Os04g0685800 Os04g0685800 protein, Oryza sativa

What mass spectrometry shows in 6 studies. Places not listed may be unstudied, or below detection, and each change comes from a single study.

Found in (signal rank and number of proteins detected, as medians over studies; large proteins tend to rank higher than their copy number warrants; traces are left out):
seedling  no. 1600 of 4200 (1 study)
shoot (Oryza sativa with Rhizoctonia solani)  no. 1600 of 4300 (1 study)
shoot  no. 1700 of 4300 (1 study)
cultured cells  no. 1200 of 1900 (1 study)
leaf  no. 3100 of 7800 (3 studies, 2400 to 3900)
seed  no. 2900 of 6000 (1 study)